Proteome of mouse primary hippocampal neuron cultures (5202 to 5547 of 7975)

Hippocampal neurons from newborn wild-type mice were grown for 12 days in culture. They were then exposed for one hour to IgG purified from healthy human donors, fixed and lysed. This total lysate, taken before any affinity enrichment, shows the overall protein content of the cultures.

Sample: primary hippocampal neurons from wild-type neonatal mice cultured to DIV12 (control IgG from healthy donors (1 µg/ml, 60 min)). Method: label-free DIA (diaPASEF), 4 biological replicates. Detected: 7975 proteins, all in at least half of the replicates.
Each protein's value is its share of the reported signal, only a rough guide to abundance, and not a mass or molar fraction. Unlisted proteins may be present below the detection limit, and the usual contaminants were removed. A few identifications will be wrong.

rank,gene name,accession,protein name,share (ppm),detected in
5202,Podxl,Q9R0M4,Podocalyxin,22,4/4
5203,Spats2l,Q91WJ7,SPATS2-like protein,22,4/4
5204,Yipf6,Q8BR70,Protein YIPF6,22,4/4
5205,Cdc37l1,Q9CZP7,Hsp90 co-chaperone Cdc37-like 1,22,4/4
5206,Fgd1,P52734,"FYVE, RhoGEF and PH domain-containing protein 1",22,4/4
5207,Ppp1r16b,Q8VHQ3,Protein phosphatase 1 regulatory inhibitor subunit 16B,22,4/4
5208,Irs2,P81122,Insulin receptor substrate 2,22,4/4
5209,Selenoo,Q9DBC0,"Protein adenylyltransferase SelO, mitochondrial",22,4/4
5210,Adcy6,Q01341,Adenylate cyclase type 6,22,4/4
5211,Tmed3,Q78IS1,Transmembrane emp24 domain-containing protein 3,22,4/4
5212,Rpp25l,Q99JH1,Ribonuclease P protein subunit p25-like protein,22,4/4
5213,Ankrd50,A6H6J9,Ankyrin repeat domain 50,22,4/4
5214,Neto1,Q8R4I7,Neuropilin and tolloid-like protein 1,22,4/4
5215,Trafd1,Q3UDK1,TRAF-type zinc finger domain-containing protein 1,22,4/4
5216,Entrep2,Q6A044,Protein ENTREP2,22,4/4
5217,Gramd4,Q8CB44,GRAM domain-containing protein 4,22,4/4
5218,Chek1,O35280,Serine/threonine-protein kinase Chk1,22,4/4
5219,Smg9,Q9DB90,Nonsense-mediated mRNA decay factor SMG9,22,4/4
5220,Slc25a36,Q922G0,Solute carrier family 25 member 36,22,4/4
5221,Rpa3,Q9CQ71,Replication protein A 14 kDa subunit,22,4/4
5222,Bckdk,O55028,Branched-chain alpha-ketoacid dehydrogenase kinase,22,4/4
5223,Pkd2,O35245,Polycystin-2,22,4/4
5224,Ptpn12,P35831,Tyrosine-protein phosphatase non-receptor type 12,22,4/4
5225,Tmt1a,Q8C6B0,Methyltransferase like 7A1,22,4/4
5226,Brd1,G5E8P1,Bromodomain-containing protein 1,22,4/4
5227,Gnpda2,Q9CRC9,Glucosamine-6-phosphate deaminase 2,22,4/4
5228,Dad1,P61804,Dolichyl-diphosphooligosaccharide--protein glycosyltransferase subunit DAD1,22,4/4
5229,Cald1,E9QA16,Caldesmon 1,22,4/4
5230,Ube2g1,P62254,Ubiquitin-conjugating enzyme E2 G1,22,4/4
5231,Vps9d1,Q8C190,VPS9 domain-containing protein 1,22,4/4
5232,Wscd1,Q80XH4,Sialate:O-sulfotransferase 1,22,4/4
5233,Nudt7,Q99P30,Peroxisomal coenzyme A diphosphatase NUDT7,22,4/4
5234,Ints9,Q8K114,Integrator complex subunit 9,22,4/4
5235,Arl6ip4,Q9JM93,ADP-ribosylation factor-like protein 6-interacting protein 4,22,4/4
5236,Micu2,Q8CD10,"Calcium uptake protein 2, mitochondrial",22,4/4
5237,Dcaf6,Q9DC22,DDB1- and CUL4-associated factor 6,22,4/4
5238,Crebbp,P45481,Histone lysine acetyltransferase CREBBP,22,4/4
5239,Lamc1,P02468,Laminin subunit gamma-1,22,4/4
5240,Tmem177,Q8BPE4,Transmembrane protein 177,22,4/4
5241,Spred2,Q924S7,"Sprouty-related, EVH1 domain-containing protein 2",22,4/4
5242,Clip4,Q8CI96,CAP-Gly domain-containing linker protein 4,22,4/4
5243,Thsd7b,Q6P4U0,Thrombospondin type-1 domain-containing protein 7B,22,4/4
5244,Dzank1,Q8C008,Double zinc ribbon and ankyrin repeat-containing protein 1,22,4/4
5245,Bsdc1,Q80Y55,BSD domain-containing protein 1,22,4/4
5246,Cdkn2aip,Q8BI72,CDKN2A-interacting protein,22,4/4
5247,Icam1,P13597,Intercellular adhesion molecule 1,22,3/4
5248,Fem1b,Q9Z2G0,Protein fem-1 homolog B,22,4/4
5249,Doc2a,Q7TNF0,Double C2-like domain-containing protein alpha,22,4/4
5250,SWISS-PROT:Q8N1N4-2,CON196,,22,4/4
5251,Ptcd1,Q8C2E4,"Pentatricopeptide repeat-containing protein 1, mitochondrial",22,4/4
5252,Ppp1r12b,Q8BG95,Protein phosphatase 1 regulatory subunit 12B,22,4/4
5253,Adgrl2,Q8JZZ7,Adhesion G protein-coupled receptor L2,22,4/4
5254,Msh6,P54276,DNA mismatch repair protein Msh6,22,4/4
5255,Nsd2,Q8BVE8,Histone-lysine N-methyltransferase NSD2,22,4/4
5256,Rnaseh2a,Q9CWY8,Ribonuclease H2 subunit A,22,4/4
5257,Tbl1x,Q9QXE7,F-box-like/WD repeat-containing protein TBL1X,22,4/4
5258,Fam184b,Q0KK56,Protein FAM184B,22,4/4
5259,Phlpp1,Q8CHE4,PH domain leucine-rich repeat-containing protein phosphatase 1,22,4/4
5260,Mettl26,Q9DCS2,Methyltransferase-like 26,22,4/4
5261,Slc22a17,Q9D9E0,Solute carrier family 22 member 17,22,4/4
5262,Rbm12b2,Q66JV4,RNA-binding protein 12B-B,22,4/4
5263,Syt4,P40749,Synaptotagmin-4,21,4/4
5264,Ddx52,Q8K301,Probable ATP-dependent RNA helicase DDX52,21,4/4
5265,Selenok,Q9JLJ1,Selenoprotein K,21,4/4
5266,Stag1,Q9D3E6,Cohesin subunit SA-1,21,4/4
5267,Mei4,Q8BRM6,Meiosis-specific protein MEI4,21,2/4
5268,Polr2g,P62488,DNA-directed RNA polymerase II subunit RPB7,21,4/4
5269,Tmem19,Q91W52,Transmembrane protein 19,21,4/4
5270,Mtrfr,Q80VP5,Mitochondrial translation release factor in rescue,21,4/4
5271,Sqor,Q9R112,"Sulfide:quinone oxidoreductase, mitochondrial",21,4/4
5272,Ndc1,Q8VCB1,Nucleoporin NDC1,21,4/4
5273,Unc80,Q8BLN6,Protein unc-80 homolog,21,4/4
5274,Tmem108,Q8BHE4,Transmembrane protein 108,21,4/4
5275,Ddx41,Q91VN6,Probable ATP-dependent RNA helicase DDX41,21,4/4
5276,Fdx2,Q9CPW2,"Ferredoxin-2, mitochondrial",21,4/4
5277,Slc38a1,Q8K2P7,Sodium-coupled neutral amino acid symporter 1,21,4/4
5278,Tax1bp1,Q3UKC1,Tax1-binding protein 1 homolog,21,4/4
5279,R3hdm2,Q80TM6,R3H domain-containing protein 2,21,4/4
5280,Ggcx,Q9QYC7,Vitamin K-dependent gamma-carboxylase,21,4/4
5281,Ecd,Q9CS74,Protein ecdysoneless homolog,21,4/4
5282,Kbtbd7,G5E8C2,Kelch repeat and BTB (POZ) domain containing 7,21,4/4
5283,Ptar1,A0A494B9V8,Protein prenyltransferase alpha subunit repeat containing 1,21,4/4
5284,Dph2,Q9CR25,2-(3-amino-3-carboxypropyl)histidine synthase subunit 2,21,4/4
5285,Hcn3,O88705,Potassium/sodium hyperpolarization-activated cyclic nucleotide-gated channel 3,21,4/4
5286,Ctu1,Q99J10,Cytoplasmic tRNA 2-thiolation protein 1,21,4/4
5287,Dvl1,P51141,Segment polarity protein dishevelled homolog DVL-1,21,4/4
5288,Scn3a,A2ASI5,Sodium channel protein type 3 subunit alpha,21,4/4
5289,Psmd10,Q9Z2X2,26S proteasome non-ATPase regulatory subunit 10,21,4/4
5290,Wdr33,Q8K4P0,pre-mRNA 3' end processing protein WDR33,21,4/4
5291,Ifitm3,Q9CQW9,Interferon-induced transmembrane protein 3,21,4/4
5292,Tvp23b,Q9D8T4,Golgi apparatus membrane protein TVP23 homolog B,21,4/4
5293,Apeh,Q8R146,Acylamino-acid-releasing enzyme,21,4/4
5294,Ntpcr,Q9CQA9,Cancer-related nucleoside-triphosphatase homolog,21,4/4
5295,Rbm22,Q8BHS3,Pre-mRNA-splicing factor RBM22,21,4/4
5296,Asic1,Q6NXK8,Acid-sensing ion channel 1,21,4/4
5297,Bltp3a,B2KF50,Bridge-like lipid transfer protein family member 3A,21,4/4
5298,Ank1,Q02357,Ankyrin-1,21,4/4
5299,Thada,A8C756,tRNA (32-2'-O)-methyltransferase regulator THADA,21,4/4
5300,Mrpl18,Q9CQL5,Large ribosomal subunit protein uL18m,21,4/4
5301,Chd8,Q09XV5,Chromodomain-helicase-DNA-binding protein 8,21,4/4
5302,Gga2,Q6P5E6,ADP-ribosylation factor-binding protein GGA2,21,4/4
5303,Prmt7,Q922X9,Protein arginine N-methyltransferase 7,21,4/4
5304,Zcchc8,Q9CYA6,Zinc finger CCHC domain-containing protein 8,21,4/4
5305,Alpl,P09242,"Alkaline phosphatase, tissue-nonspecific isozyme",21,4/4
5306,Tcaf2,Q921K8,TRPM8 channel-associated factor 2,21,4/4
5307,Rras,P10833,Ras-related protein R-Ras,21,4/4
5308,Thrsp,Q62264,Thyroid hormone-inducible hepatic protein,21,4/4
5309,Ube2f,Q9CY34,NEDD8-conjugating enzyme UBE2F,21,4/4
5310,Thoc6,Q5U4D9,THO complex subunit 6 homolog,21,4/4
5311,Triap1,Q9D8Z2,TP53-regulated inhibitor of apoptosis 1,21,4/4
5312,Samd4a,Q8CBY1,Protein Smaug homolog 1,21,4/4
5313,Wdr45,Q91VM3,WD repeat domain phosphoinositide-interacting protein 4,21,4/4
5314,Usp21,Q9QZL6,Ubiquitin carboxyl-terminal hydrolase 21,21,3/4
5315,B4galt3,Q91YY2,"Beta-1,4-galactosyltransferase 3",21,3/4
5316,Eif1b,Q9CXU9,Eukaryotic translation initiation factor 1b,21,4/4
5317,Krr1,Q8BGA5,KRR1 small subunit processome component homolog,21,4/4
5318,Lamb1,P02469,Laminin subunit beta-1,21,4/4
5319,Pank4,Q80YV4,4'-phosphopantetheine phosphatase,21,4/4
5320,Q91WE4,Q91WE4,UPF0729 protein C18orf32 homolog,21,4/4
5321,Abcb9,Q9JJ59,ABC-type oligopeptide transporter ABCB9,21,4/4
5322,Exosc9,Q9JHI7,Exosome complex component RRP45,21,4/4
5323,Fastkd2,Q922E6,"FAST kinase domain-containing protein 2, mitochondrial",21,4/4
5324,Ablim3,Q69ZX8,Actin-binding LIM protein 3,21,4/4
5325,Klhl11,Q8CE33,Kelch-like protein 11,21,4/4
5326,Imp3,Q921Y2,U3 small nucleolar ribonucleoprotein protein IMP3,21,4/4
5327,Smap,Q9R0P4,Small acidic protein,21,4/4
5328,Slc6a15,Q8BG16,Sodium-dependent neutral amino acid transporter B(0)AT2,21,4/4
5329,Pkd1l1,Q8R526,Polycystin-1-like protein 1,21,4/4
5330,Ano8,Q6PB70,Anoctamin-8,21,4/4
5331,Dennd4b,Q3U1Y4,DENN domain-containing protein 4B,21,4/4
5332,Xpo6,Q924Z6,Exportin-6,21,4/4
5333,Aurkaip1,Q9DCJ7,Small ribosomal subunit protein mS38,21,4/4
5334,Gas2l1,Q8JZP9,GAS2-like protein 1,21,4/4
5335,Nrm,Q8VC65,Nurim,21,3/4
5336,Coa6,Q8BGD8,Cytochrome c oxidase assembly factor 6 homolog,21,4/4
5337,Ppp1r37,Q8BKR5,Protein phosphatase 1 regulatory subunit 37,21,4/4
5338,Wwox,Q91WL8,WW domain-containing oxidoreductase,21,4/4
5339,Fstl1,Q62356,Follistatin-related protein 1,21,4/4
5340,Rgs19,Q9CX84,Regulator of G-protein signaling 19,21,4/4
5341,Med10,Q9CXU0,Mediator of RNA polymerase II transcription subunit 10,21,4/4
5342,Vma22,Q8VE99,Vacuolar ATPase assembly protein VMA22,21,4/4
5343,Xrcc1,Q60596,DNA repair protein XRCC1,21,4/4
5344,Rnf34,Q99KR6,E3 ubiquitin-protein ligase RNF34,21,4/4
5345,Zdhhc20,Q5Y5T1,Palmitoyltransferase ZDHHC20,21,4/4
5346,Kcna6,Q61923,Potassium voltage-gated channel subfamily A member 6,21,4/4
5347,Tgm6,Q8BM11,Transglutaminase 6,21,4/4
5348,Dido1,Q8C9B9,Death-inducer obliterator 1,21,4/4
5349,Klf13,Q9JJZ6,Krueppel-like factor 13,21,4/4
5350,Hat1,Q8BY71,Histone acetyltransferase type B catalytic subunit,21,4/4
5351,Nap1l5,Q9JJF0,Nucleosome assembly protein 1-like 5,21,4/4
5352,Mtrf1l,Q8BJU9,"Peptide chain release factor 1-like, mitochondrial",21,4/4
5353,Ppp4r1,Q8K2V1,Serine/threonine-protein phosphatase 4 regulatory subunit 1,21,4/4
5354,Cdc42ep4,Q9JM96,Cdc42 effector protein 4,21,4/4
5355,Asb6,Q91ZU1,Ankyrin repeat and SOCS box protein 6,21,4/4
5356,Traf6,P70196,TNF receptor-associated factor 6,21,4/4
5357,Capn7,Q9R1S8,Calpain-7,21,4/4
5358,Zng1,Q8VEH6,Zinc-regulated GTPase metalloprotein activator 1,21,4/4
5359,Gtf3c4,Q8BMQ2,General transcription factor 3C polypeptide 4,21,4/4
5360,Sptlc2,P97363,Serine palmitoyltransferase 2,21,4/4
5361,Armcx4,E9PWM3,"Armadillo repeat containing, X-linked 4",21,4/4
5362,Ado,Q6PDY2,2-aminoethanethiol dioxygenase,21,4/4
5363,Plcd4,Q8K3R3,"1-phosphatidylinositol 4,5-bisphosphate phosphodiesterase delta-4",21,4/4
5364,Spin1,Q61142,Spindlin-1,21,4/4
5365,Map3k4,O08648,Mitogen-activated protein kinase kinase kinase 4,21,4/4
5366,Emb,P21995,Embigin,21,4/4
5367,Garnl3,Q3V0G7,GTPase-activating Rap/Ran-GAP domain-like protein 3,21,4/4
5368,Rnf2,Q9CQJ4,E3 ubiquitin-protein ligase RING2,21,4/4
5369,Gprasp1,Q5U4C1,G-protein coupled receptor-associated sorting protein 1,21,4/4
5370,Mphosph10,Q810V0,U3 small nucleolar ribonucleoprotein protein MPP10,21,4/4
5371,Tmem230,Q8CIB6,Transmembrane protein 230,21,3/4
5372,Trmt6,Q8CE96,tRNA (adenine(58)-N(1))-methyltransferase non-catalytic subunit TRM6,21,4/4
5373,Szt2,A2A9C3,KICSTOR complex protein SZT2,21,4/4
5374,Rrm2,P11157,Ribonucleoside-diphosphate reductase subunit M2,21,4/4
5375,Exosc7,Q9D0M0,Exosome complex exonuclease RRP42,21,4/4
5376,Notch2,O35516,Neurogenic locus notch homolog protein 2,21,4/4
5377,Uprt,B1AVZ0,Uracil phosphoribosyltransferase homolog,21,4/4
5378,Tmem100,Q9CQG9,Transmembrane protein 100,21,4/4
5379,Trmt1,Q3TX08,tRNA (guanine(26)-N(2))-dimethyltransferase,21,4/4
5380,Pals1,Q9JLB2,Protein PALS1,21,4/4
5381,Ift140,E9PY46,Intraflagellar transport protein 140 homolog,21,4/4
5382,Rnf115,Q9D0C1,E3 ubiquitin-protein ligase RNF115,21,4/4
5383,Slco1c1,Q9ERB5,Solute carrier organic anion transporter family member 1C1,21,4/4
5384,Gtpbp4,Q99ME9,GTP-binding protein 4,21,4/4
5385,Gcc1,Q9D4H2,GRIP and coiled-coil domain-containing protein 1,21,4/4
5386,Rabep2,Q91WG2,Rab GTPase-binding effector protein 2,21,4/4
5387,Msh2,P43247,DNA mismatch repair protein Msh2,21,4/4
5388,Fat4,Q2PZL6,Protocadherin Fat 4,21,4/4
5389,Slc30a6,Q8BJM5,Zinc transporter 6,21,4/4
5390,Sdf4,Q61112,45 kDa calcium-binding protein,21,4/4
5391,Tmem132e,Q6IEE6,Transmembrane protein 132E,21,4/4
5392,Ncor2,Q9WU42,Nuclear receptor corepressor 2,21,4/4
5393,Neurod2,Q62414,Neurogenic differentiation factor 2,21,4/4
5394,Bloc1s4,Q8VED2,Biogenesis of lysosome-related organelles complex 1 subunit 4,21,4/4
5395,Ednrb,P48302,Endothelin receptor type B,21,4/4
5396,Slit1,Q80TR4,Slit homolog 1 protein,21,4/4
5397,Senp7,Q8BUH8,Sentrin-specific protease 7,21,4/4
5398,Gusb,P12265,Beta-glucuronidase,21,4/4
5399,Sptlc1,O35704,Serine palmitoyltransferase 1,21,4/4
5400,B3galt6,Q91Z92,"Beta-1,3-galactosyltransferase 6",21,4/4
5401,Pald1,P70261,Paladin,21,4/4
5402,Trmt1l,A2RSY6,tRNA (guanine(27)-N(2))-dimethyltransferase,21,4/4
5403,Ephb3,P54754,Ephrin type-B receptor 3,21,4/4
5404,Ano6,Q6P9J9,Anoctamin-6,20,4/4
5405,Slc5a3,Q9JKZ2,Sodium/myo-inositol cotransporter,20,4/4
5406,Med25,Q8VCB2,Mediator of RNA polymerase II transcription subunit 25,20,4/4
5407,Pex16,Q91XC9,Peroxisomal membrane protein PEX16,20,4/4
5408,Ptrh1,Q8BW00,Probable peptidyl-tRNA hydrolase,20,4/4
5409,Magt1,Q9CQY5,Dolichyl-diphosphooligosaccharide--protein glycosyltransferase subunit MAGT1,20,4/4
5410,Srebf2,Q3U1N2,Sterol regulatory element-binding protein 2,20,4/4
5411,Erf,P70459,ETS domain-containing transcription factor ERF,20,4/4
5412,Pes1,Q9EQ61,Pescadillo homolog,20,4/4
5413,Kdm3b,Q6ZPY7,Lysine-specific demethylase 3B,20,4/4
5414,P10404,P10404,MLV-related proviral Env polyprotein,20,4/4
5415,Dnaaf5,B9EJR8,Dynein axonemal assembly factor 5,20,4/4
5416,Antxr1,Q9CZ52,Anthrax toxin receptor 1,20,4/4
5417,Sdf2l1,Q9ESP1,Stromal cell-derived factor 2-like protein 1,20,4/4
5418,Pex6,Q99LC9,Peroxisomal ATPase PEX6,20,4/4
5419,Rwdd4,Q9CPR1,RWD domain-containing protein 4,20,4/4
5420,Pja1,O55176,E3 ubiquitin-protein ligase Praja-1,20,4/4
5421,Selenbp1,P17563,Methanethiol oxidase,20,4/4
5422,Pdcd2,P46718,Programmed cell death protein 2,20,4/4
5423,Mrpl35,Q9CQL6,Large ribosomal subunit protein bL35m,20,4/4
5424,Cggbp1,Q8BHG9,CGG triplet repeat-binding protein 1,20,4/4
5425,Nhsl1,Q8CAF4,NHS-like protein 1,20,4/4
5426,Lamtor4,Q8CF66,Ragulator complex protein LAMTOR4,20,3/4
5427,Dnajc18,Q9CZJ9,DnaJ homolog subfamily C member 18,20,4/4
5428,Ap4s1,Q9WVL1,AP-4 complex subunit sigma-1,20,4/4
5429,Brix1,Q9DCA5,Ribosome biogenesis protein BRX1 homolog,20,4/4
5430,Ndst1,Q3UHN9,Bifunctional heparan sulfate N-deacetylase/N-sulfotransferase 1,20,4/4
5431,Q99KU6,Q99KU6,Bombesin receptor-activated protein C6orf89 homolog,20,4/4
5432,Mlc1,Q8VHK5,Membrane protein MLC1,20,4/4
5433,Adprs,Q8CG72,ADP-ribosylhydrolase ARH3,20,4/4
5434,Q8WUR0,Q8WUR0,Protein C19orf12 homolog,20,3/4
5435,Nup35,Q8R4R6,Nucleoporin NUP35,20,4/4
5436,Rfc3,Q8R323,Replication factor C subunit 3,20,4/4
5437,Cpm,Q80V42,Carboxypeptidase M,20,4/4
5438,Arg2,O08691,"Arginase-2, mitochondrial",20,4/4
5439,Q8BZJ8,Q8BZJ8,Uncharacterized protein C8orf34 homolog,20,4/4
5440,Nfkb1,P25799,Nuclear factor NF-kappa-B p105 subunit,20,4/4
5441,Slc17a6,Q8BLE7,Vesicular glutamate transporter 2,20,4/4
5442,Faxc,Q3UMF9,Failed axon connections homolog,20,4/4
5443,Cd1d1,P11609,Antigen-presenting glycoprotein CD1d1,20,4/4
5444,Kctd8,Q50H33,BTB/POZ domain-containing protein KCTD8,20,4/4
5445,Cmc2,Q8K199,COX assembly mitochondrial protein 2 homolog,20,4/4
5446,Tmem181a,A0A338P7C9,Transmembrane protein 181A,20,4/4
5447,Myorg,Q69ZQ1,Myogenesis-regulating glycosidase,20,4/4
5448,Atp9b,P98195,Probable phospholipid-transporting ATPase IIB,20,4/4
5449,Epb41l4a,P52963,Band 4.1-like protein 4A,20,4/4
5450,Med14,A2ABV5,Mediator of RNA polymerase II transcription subunit 14,20,4/4
5451,Cwc22,Q8C5N3,Pre-mRNA-splicing factor CWC22 homolog,20,4/4
5452,Trhde,Q8K093,Thyrotropin-releasing hormone-degrading ectoenzyme,20,4/4
5453,Pop1,Q8K205,"Processing of 1, ribonuclease P/MRP family, (S. cerevisiae)",20,4/4
5454,Pja2,Q80U04,E3 ubiquitin-protein ligase Praja-2,20,4/4
5455,Nudcd1,Q6PIP5,NudC domain-containing protein 1,20,4/4
5456,Lrp8,Q924X6,Low-density lipoprotein receptor-related protein 8,20,4/4
5457,Dnajc24,Q91ZF0,DnaJ homolog subfamily C member 24,20,4/4
5458,Mtfmt,Q9D799,"Methionyl-tRNA formyltransferase, mitochondrial",20,4/4
5459,Ralgps2,Q9ERD6,Ras-specific guanine nucleotide-releasing factor RalGPS2,20,4/4
5460,Ccdc43,Q9CR29,Coiled-coil domain-containing protein 43,20,4/4
5461,Tubgcp4,Q9D4F8,Gamma-tubulin complex component 4,20,4/4
5462,Metap1d,Q9CPW9,"Methionine aminopeptidase 1D, mitochondrial",20,4/4
5463,Ndufaf6,A2AIL4,"NADH dehydrogenase (ubiquinone) complex I, assembly factor 6",20,4/4
5464,Tmem143,Q8VD26,Transmembrane protein 143,20,4/4
5465,Mtmr3,Q8K296,"Phosphatidylinositol-3,5-bisphosphate 3-phosphatase MTMR3",20,4/4
5466,Thsd4,Q3UTY6,Thrombospondin type-1 domain-containing protein 4,20,4/4
5467,Slitrk2,Q810C0,SLIT and NTRK-like protein 2,20,4/4
5468,Cwc15,Q9JHS9,Spliceosome-associated protein CWC15 homolog,20,4/4
5469,Mri1,Q9CQT1,Methylthioribose-1-phosphate isomerase,20,4/4
5470,Irgm1,Q60766,Immunity-related GTPase family M protein 1,20,4/4
5471,Nmd3,Q99L48,60S ribosomal export protein NMD3,20,4/4
5472,Mterf4,Q8BVN4,"Transcription termination factor 4, mitochondrial",20,4/4
5473,Dtnb,O70585,Dystrobrevin beta,20,4/4
5474,Uros,P51163,Uroporphyrinogen-III synthase,20,4/4
5475,Anxa1,P10107,Annexin A1,20,4/4
5476,Kcnb2,A6H8H5,Potassium voltage-gated channel subfamily B member 2,20,4/4
5477,Ankhd1,E9PUR0,Ankyrin repeat and KH domain containing 1,20,4/4
5478,Neto2,Q8BNJ6,Neuropilin and tolloid-like protein 2,20,4/4
5479,Hdac11,Q91WA3,Histone deacetylase 11,20,4/4
5480,Chn1,Q91V57,N-chimaerin,20,4/4
5481,Bicd2,Q921C5,Protein bicaudal D homolog 2,20,4/4
5482,Slc27a3,O88561,Long-chain fatty acid transport protein 3,20,4/4
5483,Nxn,P97346,Nucleoredoxin,20,4/4
5484,Tbc1d12,Q6A039,TBC1 domain family member 12,20,4/4
5485,Lipt2,Q9D009,"Octanoyl-[acyl-carrier-protein]:protein N-octanoyltransferase LIPT2, mitochondrial",20,4/4
5486,Rad23a,P54726,UV excision repair protein RAD23 homolog A,20,4/4
5487,Cox7b,P56393,"Cytochrome c oxidase subunit 7B, mitochondrial",20,4/4
5488,Eif2d,Q61211,Eukaryotic translation initiation factor 2D,20,4/4
5489,Q9D7E4,Q9D7E4,UPF0449 protein C19orf25 homolog,20,4/4
5490,Jakmip2,D3YXK0,Janus kinase and microtubule interacting protein 2,20,4/4
5491,Ptpro,E9Q612,Receptor-type tyrosine-protein phosphatase O,20,4/4
5492,Tmub1,Q9JMG3,Transmembrane and ubiquitin-like domain-containing protein 1,20,4/4
5493,Amigo1,Q80ZD8,Amphoterin-induced protein 1,20,4/4
5494,Scn8a,Q9WTU3,Sodium channel protein type 8 subunit alpha,20,4/4
5495,Ccdc88c,Q6VGS5,Protein Daple,20,4/4
5496,Colgalt1,Q8K297,Procollagen galactosyltransferase 1,20,4/4
5497,Akap8l,Q9R0L7,A-kinase anchor protein 8-like,20,4/4
5498,Gtf3c3,Q3TMP1,"General transcription factor IIIC, polypeptide 3",20,4/4
5499,Slx9,P58468,Ribosome biogenesis protein SLX9 homolog,20,4/4
5500,Mix23,Q8R3Q6,Protein MIX23,20,4/4
5501,Foxk2,Q3UCQ1,Forkhead box protein K2,20,4/4
5502,Rpp38,Q80UU2,Ribonuclease P protein subunit p38,20,4/4
5503,Btbd17,Q9DB72,BTB/POZ domain-containing protein 17,20,4/4
5504,Tha1,Q6XPS7,L-threonine aldolase,20,4/4
5505,B3galt5,Q9JI67,"Beta-1,3-galactosyltransferase 5",20,4/4
5506,Acox3,Q9EPL9,Peroxisomal acyl-coenzyme A oxidase 3,20,4/4
5507,Mycbp,Q9EQS3,c-Myc-binding protein,20,4/4
5508,Usp20,Q8C6M1,Ubiquitin carboxyl-terminal hydrolase 20,20,4/4
5509,Wdr12,Q9JJA4,Ribosome biogenesis protein WDR12,20,4/4
5510,Ap4m1,Q9JKC7,AP-4 complex subunit mu-1,20,4/4
5511,Thap11,Q9JJD0,THAP domain-containing protein 11,20,4/4
5512,Ireb2,Q811J3,Iron-responsive element-binding protein 2,20,4/4
5513,Ankrd40,Q5SUE8,Ankyrin repeat domain-containing protein 40,20,4/4
5514,Trabd,Q99JY4,TraB domain-containing protein,20,4/4
5515,Dgcr8,Q9EQM6,Microprocessor complex subunit DGCR8,20,4/4
5516,Maneal,Q6P1J0,"Glycoprotein endo-alpha-1,2-mannosidase-like protein",20,4/4
5517,C1ql3,Q9ESN4,Complement C1q-like protein 3,20,4/4
5518,Pkn2,Q8BWW9,Serine/threonine-protein kinase N2,20,4/4
5519,Smyd2,Q8R5A0,N-lysine methyltransferase SMYD2,20,4/4
5520,Srcap,A0A087WQ44,Snf2-related CREBBP activator protein,20,4/4
5521,Enpp4,Q8BTJ4,Bis(5'-adenosyl)-triphosphatase enpp4,20,4/4
5522,Trappc13,Q3TIR1,Trafficking protein particle complex subunit 13,20,4/4
5523,Fhip2b,Q80YR2,FHF complex subunit HOOK-interacting protein 2B,20,4/4
5524,Zdhhc3,Q8R173,Palmitoyltransferase ZDHHC3,20,4/4
5525,Scyl3,Q9DBQ7,Protein-associating with the carboxyl-terminal domain of ezrin,20,4/4
5526,Gtpbp8,Q9CY28,GTP-binding protein 8,20,4/4
5527,Yap1,P46938,Transcriptional coactivator YAP1,20,4/4
5528,Phlpp2,Q8BXA7,PH domain leucine-rich repeat-containing protein phosphatase 2,20,4/4
5529,Crtap,Q9CYD3,Cartilage-associated protein,20,4/4
5530,Chmp2b,Q8BJF9,Charged multivesicular body protein 2b,20,4/4
5531,Pin4,Q9CWW6,Peptidyl-prolyl cis-trans isomerase NIMA-interacting 4,20,4/4
5532,Tbc1d19,Q8VDV7,"TBC1 domain family, member 19",20,4/4
5533,Cox7a2l,Q61387,"Cytochrome c oxidase subunit 7A2-like, mitochondrial",20,4/4
5534,Samd8,Q9DA37,Sphingomyelin synthase-related protein 1,19,4/4
5535,Cybc1,Q3TYS2,Cytochrome b-245 chaperone 1,19,4/4
5536,Heatr6,Q6P1G0,HEAT repeat-containing protein 6,19,4/4
5537,Med22,Q62276,Mediator of RNA polymerase II transcription subunit 22,19,4/4
5538,Acp6,Q8BP40,Lysophosphatidic acid phosphatase type 6,19,4/4
5539,Amn1,B8JKV0,Protein AMN1 homolog,19,4/4
5540,Aldh1a7,O35945,"Aldehyde dehydrogenase, cytosolic 1",19,3/4
5541,Ptpdc1,Q6NZK8,Protein tyrosine phosphatase domain-containing protein 1,19,4/4
5542,Phactr4,Q501J7,Phosphatase and actin regulator 4,19,4/4
5543,Bloc1s3,Q5U5M8,Biogenesis of lysosome-related organelles complex 1 subunit 3,19,4/4
5544,Rbm5,Q91YE7,RNA-binding protein 5,19,4/4
5545,Cep41,Q99NF3,Centrosomal protein of 41 kDa,19,4/4
5546,Smad1,P70340,Mothers against decapentaplegic homolog 1,19,4/4
5547,Edem3,Q2HXL6,ER degradation-enhancing alpha-mannosidase-like protein 3,19,4/4